== NAD+ synthase, putative (Tb927.11.14870), Trypanosoma brucei ==

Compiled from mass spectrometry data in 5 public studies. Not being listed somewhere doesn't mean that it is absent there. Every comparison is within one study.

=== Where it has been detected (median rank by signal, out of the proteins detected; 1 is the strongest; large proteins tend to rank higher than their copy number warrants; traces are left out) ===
  cultured cells | rank 1300 of 3700 (4 studies, 1200 to 1600)
  bloodstream form | rank 1600 of 3900 (1 study)

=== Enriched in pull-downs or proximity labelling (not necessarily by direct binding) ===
  streptavidin pull-downs from Trypanosoma brucei bloodstream forms | CARP3-BirA* proximity labelling vs control | quantified only in CARP3-BirA* (n=3)